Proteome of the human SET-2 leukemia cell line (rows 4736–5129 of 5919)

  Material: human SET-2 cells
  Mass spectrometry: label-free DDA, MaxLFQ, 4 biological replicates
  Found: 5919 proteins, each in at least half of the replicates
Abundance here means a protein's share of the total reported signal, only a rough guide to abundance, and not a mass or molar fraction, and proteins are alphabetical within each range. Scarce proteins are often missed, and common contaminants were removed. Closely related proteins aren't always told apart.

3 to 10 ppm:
  AACS – Acetoacetyl-CoA synthetase
  ABHD17B – Alpha/beta hydrolase domain-containing protein 17B
  ACAD8 – Isobutyryl-CoA dehydrogenase, mitochondrial
  ACBD5 – Acyl-CoA-binding domain-containing protein 5
  ACP3 – Prostatic acid phosphatase
  ACYP2 – Acylphosphatase-2
  AGO3 – Protein argonaute-3
  ALDH1L2 – Mitochondrial 10-formyltetrahydrofolate dehydrogenase
  ALG13 – UDP-N-acetylglucosamine transferase subunit ALG13
  ALG9 – Alpha-1,2-mannosyltransferase ALG9
  ALOX5AP – Arachidonate 5-lipoxygenase-activating protein
  AMOTL1 – Angiomotin-like protein 1
  ANGPTL6 – Angiopoietin-related protein 6
  ANTXR2 – Anthrax toxin receptor 2
  APOO – MICOS complex subunit MIC26
  APTX – Aprataxin
  ARB2A – Cotranscriptional regulator ARB2A
  ARFIP2 – Arfaptin-2
  ARG2 – Arginase-2, mitochondrial
  ARHGAP27 – Rho GTPase-activating protein 27
  ARK2N – Protein ARK2N
  ARL14EP – ARL14 effector protein
  ARL8A – ADP-ribosylation factor-like protein 8A
  ATAD3B – ATPase family AAA domain-containing protein 3B
  ATG5 – Autophagy protein 5
  ATG7 – Ubiquitin-like modifier-activating enzyme ATG7
  ATP1B1 – Sodium/potassium-transporting ATPase subunit beta-1
  ATP7A – Copper-transporting ATPase 1
  B3GNT2 – N-acetyllactosaminide beta-1,3-N-acetylglucosaminyltransferase 2
  BACH1 – Transcription regulator protein BACH1
  BAG1 – BAG family molecular chaperone regulator 1
  BET1 – BET1 homolog
  BLOC1S2 – Biogenesis of lysosome-related organelles complex 1 subunit 2
  BNIP2 – BCL2/adenovirus E1B 19 kDa protein-interacting protein 2
  BPHL – Serine hydrolase BPHL
  BRAF – Serine/threonine-protein kinase B-raf
  C19orf47 – Uncharacterized protein C19orf47
  C2orf49 – Ashwin
  C3orf38 – Uncharacterized protein C3orf38
  CA13 – Carbonic anhydrase 13
  CAMKK2 – Calcium/calmodulin-dependent protein kinase kinase 2
  CANT1 – Soluble calcium-activated nucleotidase 1
  CC2D1B – Coiled-coil and C2 domain-containing protein 1B
  CCDC61 – Centrosomal protein CCDC61
  CCDC90B – Coiled-coil domain-containing protein 90B, mitochondrial
  CCNB1 – G2/mitotic-specific cyclin-B1
  CCNDBP1 – Cyclin-D1-binding protein 1
  CCNH – Cyclin-H
  CD58 – Lymphocyte function-associated antigen 3
  CDC37L1 – Hsp90 co-chaperone Cdc37-like 1
  CDC45 – Cell division control protein 45 homolog
  CDK5RAP2 – CDK5 regulatory subunit-associated protein 2
  CEP41 – Centrosomal protein of 41 kDa
  CEP43 – Centrosomal protein 43
  CEP57 – Centrosomal protein of 57 kDa
  CERS4 – Ceramide synthase 4
  CETN2 – Centrin-2
  CHAC2 – Glutathione-specific gamma-glutamylcyclotransferase 2
  CHKA – Choline kinase alpha
  CIR1 – Corepressor interacting with RBPJ 1
  CLEC11A – C-type lectin domain family 11 member A
  CLIP2 – CAP-Gly domain-containing linker protein 2
  CMC1 – COX assembly mitochondrial protein homolog
  COG3 – Conserved oligomeric Golgi complex subunit 3
  COL25A1 – Collagen alpha-1(XXV) chain
  COQ3 – Ubiquinone biosynthesis O-methyltransferase, mitochondrial
  COQ7 – NADPH-dependent 3-demethoxyubiquinone 3-hydroxylase, mitochondrial
  CPS1 – Carbamoyl-phosphate synthase [ammonia], mitochondrial
  CRCP – DNA-directed RNA polymerase III subunit RPC9
  CSNK1G2 – Casein kinase I isoform gamma-2
  CST7 – Cystatin-F
  CUEDC2 – CUE domain-containing protein 2
  CWC25 – Pre-mRNA-splicing factor CWC25 homolog
  CYB5R4 – Cytochrome b5 reductase 4
  CYP4F22 – Ultra-long-chain fatty acid omega-hydroxylase
  DAGLB – Diacylglycerol lipase-beta
  DAPK1 – Death-associated protein kinase 1
  DCP1B – mRNA-decapping enzyme 1B
  DDB2 – DNA damage-binding protein 2
  DDX11 – ATP-dependent DNA helicase DDX11
  DDX60 – Probable ATP-dependent RNA helicase DDX60
  DECR2 – Peroxisomal 2,4-dienoyl-CoA reductase [(3E)-enoyl-CoA-producing]
  DENND4C – DENN domain-containing protein 4C
  DGCR8 – Microprocessor complex subunit DGCR8
  DHTKD1 – 2-oxoadipate dehydrogenase complex component E1
  DHX37 – Probable ATP-dependent RNA helicase DHX37
  DHX40 – Probable ATP-dependent RNA helicase DHX40
  DMAC2 – Distal membrane-arm assembly complex protein 2
  DMAC2L – ATP synthase subunit s, mitochondrial
  DNAJA4 – DnaJ homolog subfamily A member 4
  DNAJC15 – DnaJ homolog subfamily C member 15
  DOCK10 – Dedicator of cytokinesis protein 10
  DPH1 – 2-(3-amino-3-carboxypropyl)histidine synthase subunit 1
  DSCC1 – Sister chromatid cohesion protein DCC1
  DUS2 – tRNA-dihydrouridine(20) synthase [NAD(P)+]-like
  DYM – Dymeclin
  EGLN1 – Egl nine homolog 1
  EHBP1 – EH domain-binding protein 1
  ELP4 – Elongator complex protein 4
  ELP5 – Elongator complex protein 5
  ELP6 – Elongator complex protein 6
  EMB – Embigin
  ENDOD1 – Endonuclease domain-containing 1 protein
  ENPP4 – Bis(5'-adenosyl)-triphosphatase ENPP4
  EPHX2 – Bifunctional epoxide hydrolase 2
  EPS8 – Epidermal growth factor receptor kinase substrate 8
  ERCC4 – DNA repair endonuclease XPF
  ERG28 – Ergosterol biosynthetic protein 28 homolog
  ERMAP – Erythroid membrane-associated protein
  EVI5L – EVI5-like protein
  EXD2 – Exonuclease 3'-5' domain-containing protein 2
  FAIM – Fas apoptotic inhibitory molecule 1
  FAM120B – Constitutive coactivator of peroxisome proliferator-activated receptor gamma
  FAS – Tumor necrosis factor receptor superfamily member 6
  FASTKD1 – FAST kinase domain-containing protein 1, mitochondrial
  FBP1 – Fructose-1,6-bisphosphatase 1
  FCGR2A – Low affinity immunoglobulin gamma Fc region receptor II-a
  FHIT – Bis(5'-adenosyl)-triphosphatase
  FLNC – Filamin-C
  FNDC3A – Fibronectin type-III domain-containing protein 3A
  FXYD5 – FXYD domain-containing ion transport regulator 5
  FYCO1 – FYVE and coiled-coil domain-containing protein 1
  GAA – Lysosomal alpha-glucosidase
  GAL – Galanin peptides
  GBP5 – Guanylate-binding protein 5
  GCHFR – GTP cyclohydrolase 1 feedback regulatory protein
  GFM2 – Ribosome-releasing factor 2, mitochondrial
  GINS1 – DNA replication complex GINS protein PSF1
  GLTP – Glycolipid transfer protein
  GPAT4 – Glycerol-3-phosphate acyltransferase 4
  GPATCH1 – G patch domain-containing protein 1
  GPN3 – GPN-loop GTPase 3
  GPT2 – Alanine aminotransferase 2
  GTF2H3 – General transcription factor IIH subunit 3
  GTF2H4 – General transcription factor IIH subunit 4
  GTPBP8 – GTP-binding protein 8
  GUF1 – Translation factor GUF1, mitochondrial
  HDAC10 – Polyamine deacetylase HDAC10
  HEATR6 – HEAT repeat-containing protein 6
  HIF1AN – Hypoxia-inducible factor 1-alpha inhibitor
  HIRA – Protein HIRA
  HMGXB4 – HMG domain-containing protein 4
  HPS6 – BLOC-2 complex member HPS6
  HS1BP3 – HCLS1-binding protein 3
  HSP90AB4P – Putative heat shock protein HSP 90-beta 4
  IFNGR1 – Interferon gamma receptor 1
  IFRD2 – Interferon-related developmental regulator 2
  IKBKB – Inhibitor of nuclear factor kappa-B kinase subunit beta
  INIP – SOSS complex subunit C
  IRAK3 – Interleukin-1 receptor-associated kinase 3
  ISG20 – Interferon-stimulated gene 20 kDa protein
  ITPK1 – Inositol-tetrakisphosphate 1-kinase
  JAK3 – Tyrosine-protein kinase JAK3
  KANSL3 – KAT8 regulatory NSL complex subunit 3
  KDELR1 – ER lumen protein-retaining receptor 1
  KDM2B – Lysine-specific demethylase 2B
  KDSR – 3-ketodihydrosphingosine reductase
  KIAA0319L – Dyslexia-associated protein KIAA0319-like protein
  KIDINS220 – Kinase D-interacting substrate of 220 kDa
  KIF21A – Kinesin-like protein KIF21A
  KMT2B – Histone-lysine N-methyltransferase 2B
  L3MBTL3 – Lethal(3)malignant brain tumor-like protein 3
  LATS1 – Serine/threonine-protein kinase LATS1
  LDAH – Lipid droplet-associated hydrolase
  LENG1 – Leukocyte receptor cluster member 1
  LEPR – Leptin receptor
  LIN28B – Protein lin-28 homolog B
  LMF2 – Lipase maturation factor 2
  LSM5 – U6 snRNA-associated Sm-like protein LSm5
  LYRM4 – LYR motif-containing protein 4
  LZTFL1 – Leucine zipper transcription factor-like protein 1
  MAGED1 – Melanoma-associated antigen D1
  MAN2A2 – Alpha-mannosidase 2x
  MANBA – Beta-mannosidase
  MAP3K4 – Mitogen-activated protein kinase kinase kinase 4
  MAPK8/MAPK10 – Mitogen-activated protein kinase 8
  MCEMP1 – Mast cell-expressed membrane protein 1
  MED18 – Mediator of RNA polymerase II transcription subunit 18
  MED6 – Mediator of RNA polymerase II transcription subunit 6
  MEF2C – Myocyte-specific enhancer factor 2C
  METTL5 – rRNA N(6)-adenosine-methyltransferase METTL5
  MGST2 – Microsomal glutathione S-transferase 2
  MIB1 – E3 ubiquitin-protein ligase MIB1
  MIEN1 – Migration and invasion enhancer 1
  MPIG6B – Megakaryocyte and platelet inhibitory receptor G6b
  MRFAP1 – MORF4 family-associated protein 1
  MRPL32 – Large ribosomal subunit protein bL32m
  MRPL35 – Large ribosomal subunit protein bL35m
  MRRF – Ribosome-recycling factor, mitochondrial
  MSL2 – E3 ubiquitin-protein ligase MSL2
  MTMR3 – Phosphatidylinositol-3,5-bisphosphate 3-phosphatase MTMR3
  MTURN – Maturin
  MYOF – Myoferlin
  NAA38 – N-alpha-acetyltransferase 38, NatC auxiliary subunit
  NANP – N-acylneuraminate-9-phosphatase
  NCALD – Neurocalcin-delta
  NCAPG2 – Condensin-2 complex subunit G2
  NDUFAF6 – NADH dehydrogenase (ubiquinone) complex I, assembly factor 6
  NEO1 – Neogenin
  NFE2 – Transcription factor NF-E2 45 kDa subunit
  NKTR – NK-tumor recognition protein
  NME7 – Nucleoside diphosphate kinase homolog 7
  NMNAT1 – Nicotinamide/nicotinic acid mononucleotide adenylyltransferase 1
  NMNAT3 – Nicotinamide/nicotinic acid mononucleotide adenylyltransferase 3
  NMRAL1 – NmrA-like family domain-containing protein 1
  NPC1 – NPC intracellular cholesterol transporter 1
  NRDE2 – Nuclear exosome regulator NRDE2
  NRF1 – Nuclear respiratory factor 1
  NSL1 – Kinetochore-associated protein NSL1 homolog
  NSMCE4A – Non-structural maintenance of chromosomes element 4 homolog A
  NUDT16 – U8 snoRNA-decapping enzyme
  NUP42 – Nucleoporin NUP42
  ODF2 – Outer dense fiber protein 2
  OSTC – Oligosaccharyltransferase complex subunit OSTC
  OXSM – 3-oxoacyl-[acyl-carrier-protein] synthase, mitochondrial
  PACSIN3 – Protein kinase C and casein kinase substrate in neurons protein 3
  PAPOLG – Poly(A) polymerase gamma
  PARP2 – Poly [ADP-ribose] polymerase 2
  PARP4 – Protein mono-ADP-ribosyltransferase PARP4
  PARS2 – Probable proline--tRNA ligase, mitochondrial
  PAWR – PRKC apoptosis WT1 regulator protein
  PCGF6 – Polycomb group RING finger protein 6
  PDE6D – Retinal rod rhodopsin-sensitive cGMP 3',5'-cyclic phosphodiesterase subunit delta
  PDK3 – [Pyruvate dehydrogenase (acetyl-transferring)] kinase isozyme 3, mitochondrial
  PFKFB4 – 6-phosphofructo-2-kinase/fructose-2,6-bisphosphatase 4
  PGPEP1 – Pyroglutamyl-peptidase 1
  PHAX – Phosphorylated adapter RNA export protein
  PIGU – GPI-anchor transamidase component PIGU
  PIK3R6 – Phosphoinositide 3-kinase regulatory subunit 6
  PLA2G15 – Lysosomal phospholipase A and acyltransferase
  PLD1 – Phospholipase D1
  PLTP – Phospholipid transfer protein
  PLXNB2 – Plexin-B2
  PMS2 – Mismatch repair endonuclease PMS2
  POF1B – Protein POF1B
  POGK – Pogo transposable element with KRAB domain
  POLG – DNA polymerase subunit gamma-1
  POLG2 – DNA polymerase subunit gamma-2
  POLR3F – DNA-directed RNA polymerase III subunit RPC6
  POM121C – Nuclear envelope pore membrane protein POM 121C
  PPCDC – Phosphopantothenoylcysteine decarboxylase
  PPP1R12C – Protein phosphatase 1 regulatory subunit 12C
  PRR11 – Proline-rich protein 11
  PRSS21 – Testisin
  PRTFDC1 – Phosphoribosyltransferase domain-containing protein 1
  PSMG3 – Proteasome assembly chaperone 3
  PTBP2 – Polypyrimidine tract-binding protein 2
  PTK7 – Inactive tyrosine-protein kinase 7
  PTPN9 – Tyrosine-protein phosphatase non-receptor type 9
  PUS3 – tRNA pseudouridine(38/39) synthase
  PUS7L – Pseudouridylate synthase PUS7L
  QSOX1 – Sulfhydryl oxidase 1
  RAB3D – Ras-related protein Rab-3D
  RANGRF – Ran guanine nucleotide release factor
  RAP2C – Ras-related protein Rap-2c
  RAPGEF2 – Rap guanine nucleotide exchange factor 2
  RASSF5 – Ras association domain-containing protein 5
  RBM15B – Putative RNA-binding protein 15B
  RBM45 – RNA-binding protein 45
  RBMX2 – RNA-binding motif protein, X-linked 2
  RBX1 – E3 ubiquitin-protein ligase RBX1
  RCN3 – Reticulocalbin-3
  REEP6 – Receptor expression-enhancing protein 6
  REL – Proto-oncogene c-Rel
  RGPD3 – RanBP2-like and GRIP domain-containing protein 3
  RGS18 – Regulator of G-protein signaling 18
  RGS19 – Regulator of G-protein signaling 19
  RILPL2 – RILP-like protein 2
  RINL – Ras and Rab interactor-like protein
  RMND1 – Required for meiotic nuclear division protein 1 homolog
  RNF126 – E3 ubiquitin-protein ligase RNF126
  RNF169 – E3 ubiquitin-protein ligase RNF169
  RNF220 – E3 ubiquitin-protein ligase RNF220
  RP9 – Retinitis pigmentosa 9 protein
  RPF1 – Ribosome production factor 1
  RPS19BP1 – Active regulator of SIRT1
  RPS6KA5 – Ribosomal protein S6 kinase alpha-5
  RRN3 – RNA polymerase I-specific transcription initiation factor RRN3
  RTN4IP1 – NAD(P)H oxidoreductase RTN4IP1, mitochondrial
  SAMD4B – Protein Smaug homolog 2
  SBF1 – Myotubularin-related protein 5
  SCLY – Selenocysteine lyase
  SCML2 – Sex comb on midleg-like protein 2
  SDHD – Succinate dehydrogenase [ubiquinone] cytochrome b small subunit, mitochondrial
  SENP1 – Sentrin-specific protease 1
  SENP7 – Sentrin-specific protease 7
  SEPTIN8 – Septin-8
  SERINC1 – Serine incorporator 1
  SERINC3 – Serine incorporator 3
  SESN1 – Sestrin-1
  SETMAR – Histone-lysine N-methyltransferase SETMAR
  SGF29 – SAGA-associated factor 29
  SHPRH – E3 ubiquitin-protein ligase SHPRH
  SIK3 – Serine/threonine-protein kinase SIK3
  SIRT6 – NAD-dependent protein deacylase sirtuin-6
  SLA2 – Src-like-adapter 2
  SLC25A29 – Mitochondrial basic amino acids transporter
  SLC25A32 – Solute carrier family 25 member 32
  SLC25A4 – ADP/ATP translocase 1
  SLC25A40 – Mitochondrial glutathione transporter SLC25A40
  SLC27A4 – Long-chain fatty acid transport protein 4
  SLC30A1 – Proton-coupled zinc antiporter SLC30A1
  SLC30A9 – Proton-coupled zinc antiporter SLC30A9, mitochondrial
  SLC35E1 – Solute carrier family 35 member E1
  SLC39A11 – Zinc transporter ZIP11
  SLC4A7 – Sodium bicarbonate cotransporter 3
  SMDT1 – Essential MCU regulator, mitochondrial
  SMPDL3B – Acid sphingomyelinase-like phosphodiesterase 3b
  SNRNP27 – U4/U6.U5 small nuclear ribonucleoprotein 27 kDa protein
  SNTB1 – Beta-1-syntrophin
  SP110 – Sp110 nuclear body protein
  SPG11 – Spatacsin
  SPRYD4 – SPRY domain-containing protein 4
  SREK1IP1 – Protein SREK1IP1
  ST7 – Suppressor of tumorigenicity 7 protein
  STAM2 – Signal transducing adapter molecule 2
  STARD7 – StAR-related lipid transfer protein 7, mitochondrial
  STEEP1 – STING ER exit protein
  STX10 – Syntaxin-10
  STX17 – Syntaxin-17
  STX3 – Syntaxin-3
  SYK – Tyrosine-protein kinase SYK
  SYNE3 – Nesprin-3
  SYNJ2 – Synaptojanin-2
  TAB2 – TGF-beta-activated kinase 1 and MAP3K7-binding protein 2
  TAF7 – Transcription initiation factor TFIID subunit 7
  TANK – TRAF family member-associated NF-kappa-B activator
  TBC1D10A – TBC1 domain family member 10A
  TBXAS1 – Thromboxane-A synthase
  TDP2 – Tyrosyl-DNA phosphodiesterase 2
  TEX30 – Testis-expressed protein 30
  TGFBRAP1 – Transforming growth factor-beta receptor-associated protein 1
  THADA – tRNA (32-2'-O)-methyltransferase regulator THADA
  THAP12 – 52 kDa repressor of the inhibitor of the protein kinase
  THG1L – Probable tRNA(His) guanylyltransferase
  TJAP1 – Tight junction-associated protein 1
  TMBIM1 – Protein lifeguard 3
  TMCC3 – Transmembrane and coiled-coil domain protein 3
  TMEM131 – Transmembrane protein 131
  TMEM160 – Transmembrane protein 160
  TMEM167A – Protein kish-A
  TMEM223 – Transmembrane protein 223
  TMEM245 – Transmembrane protein 245
  TMEM65 – Transmembrane protein 65
  TMOD1 – Tropomodulin-1
  TMPPE – Transmembrane protein with metallophosphoesterase domain
  TOMM6 – Mitochondrial import receptor subunit TOM6 homolog
  TOP3A – DNA topoisomerase 3-alpha
  TP53I3 – Quinone oxidoreductase PIG3
  TRADD – Tumor necrosis factor receptor type 1-associated DEATH domain protein
  TRAF5 – TNF receptor-associated factor 5
  TRAF6 – TNF receptor-associated factor 6
  TRAPPC13 – Trafficking protein particle complex subunit 13
  TRIM56 – E3 ubiquitin-protein ligase TRIM56
  TRIO – Triple functional domain protein
  TRIP10 – Cdc42-interacting protein 4
  TRMT10A – tRNA methyltransferase 10 homolog A
  TRNAU1AP – tRNA selenocysteine 1-associated protein 1
  TSC22D1 – TSC22 domain family protein 1
  TSEN34 – tRNA-splicing endonuclease subunit Sen34
  TTC38 – Tetratricopeptide repeat protein 38
  TXNIP – Thioredoxin-interacting protein
  TYK2 – Non-receptor tyrosine-protein kinase TYK2
  TYW1/TYW1B – S-adenosyl-L-methionine-dependent tRNA 4-demethylwyosine synthase TYW1
  VEZF1 – Vascular endothelial zinc finger 1
  VMA12 – Vacuolar ATPase assembly protein VMA12
  VMA22 – Vacuolar ATPase assembly protein VMA22
  VPS13D – Intermembrane lipid transfer protein VPS13D
  VPS26C – Vacuolar protein sorting-associated protein 26C
  VPS39 – Vam6/Vps39-like protein
  VRK3 – Serine/threonine-protein kinase VRK3
  VTI1A – Vesicle transport through interaction with t-SNAREs homolog 1A
  WDR6 – tRNA (34-2'-O)-methyltransferase regulator WDR6
  WDR62 – WD repeat-containing protein 62
  WDR83 – WD repeat domain-containing protein 83
  WNT11 – Protein Wnt-11
  XIAP – E3 ubiquitin-protein ligase XIAP
  XRCC4 – DNA repair protein XRCC4
  YIF1B – Protein YIF1B
  ZDHHC5 – Palmitoyltransferase ZDHHC5
  ZFAND6 – AN1-type zinc finger protein 6
  ZFC3H1 – Zinc finger C3H1 domain-containing protein
  ZFX/ZFY – Zinc finger X-chromosomal protein
  ZMIZ1 – Zinc finger MIZ domain-containing protein 1
  ZNF217 – Zinc finger protein 217
  ZNF280C – Zinc finger protein 280C
  ZNF318 – Zinc finger protein 318
  ZNF384 – Zinc finger protein 384
  ZNF644 – Zinc finger protein 644
  ZNF687 – Zinc finger protein 687
  ZNF768 – Zinc finger protein 768
  ZNFX1 – NFX1-type zinc finger-containing protein 1
  ZNG1B – Zinc-regulated GTPase metalloprotein activator 1B
  ZYG11B – Protein zyg-11 homolog B